# srfAD – Surfactin synthase thioesterase subunit, Bacillus subtilis [Q08788]

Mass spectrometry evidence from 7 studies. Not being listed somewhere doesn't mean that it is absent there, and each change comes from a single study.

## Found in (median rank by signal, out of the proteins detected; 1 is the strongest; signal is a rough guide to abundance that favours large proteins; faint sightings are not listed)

cultured cells  #410 of 1600 (5 studies, 240 to 810)
pellicle biofilm  #910 of 2500 (1 study)
spores  #880 of 1800 (1 study)

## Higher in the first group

rsbRA and rsbS stop codons with other stressosome component deletions vs wild type, untreated — Bacillus subtilis PY79 cells with stop codons in rsbRA and rsbS and deletion of other stressosome components vs Bacillus subtilis PY79 wild-type cells — 1.9-fold (n=3)
transition phase vs late exponential phase, wild type — Bacillus subtilis 168 cells grown in LB — 2.6-fold (n=4)
transition phase vs late exponential phase, ymcA deletion — Bacillus subtilis 168 cells grown in LB — 2.3-fold (n=4)
transition phase vs late exponential phase, (p)ppGpp0 mutant — Bacillus subtilis 168 cells grown in LB — 1.8-fold (n=4)
transition phase vs late exponential phase, (p)ppGpp0 ymcA double mutant — Bacillus subtilis 168 cells grown in LB — 1.6-fold (n=4)

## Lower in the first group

3% ethanol (60 min) vs untreated — Bacillus subtilis PY79 wild-type cells — 2.3-fold (n=3)
3% ethanol (60 min) vs untreated, in stressosome deletion strain — Bacillus subtilis PY79 cells with clean deletion of rsbRA-rsbS and all other stressosome components — 2.9-fold (n=3)
ymcA deletion vs (p)ppGpp0 parent, late exponential phase — Bacillus subtilis 168 cells grown in LB — 2.3-fold (n=4)
20 h vs 8 h of biofilm growth — pellicle biofilm of Bacillus subtilis NCIB 3610 — 6.3-fold (n=3)
32 h vs 8 h of biofilm growth — pellicle biofilm of Bacillus subtilis NCIB 3610 — 4.5-fold (n=3)